== PP_4306 – S-adenosylmethionine-dependent methyltransferase domain-containing protein, Pseudomonas putida ==

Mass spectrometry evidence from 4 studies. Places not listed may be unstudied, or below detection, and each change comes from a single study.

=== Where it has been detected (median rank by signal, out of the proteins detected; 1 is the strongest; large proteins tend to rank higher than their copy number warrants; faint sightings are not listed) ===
cultured cells  rank 2300 of 3700 (1 study)

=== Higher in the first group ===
Pseudomonas putida KT2440 engineered strain 2595; 24 h vs 8 h in deepwell plates: 2.3x (n=3)

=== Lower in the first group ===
Pseudomonas putida KT2440 cultures; CRISPRi of PP_0226, PP_0597, PP_4678 vs control strain: 3.8x (n=3)
Pseudomonas putida KT2440 cells in early exponential growth; 0.2 mM NaF vs no NaF in crcB deletion: 1.5x (n=3)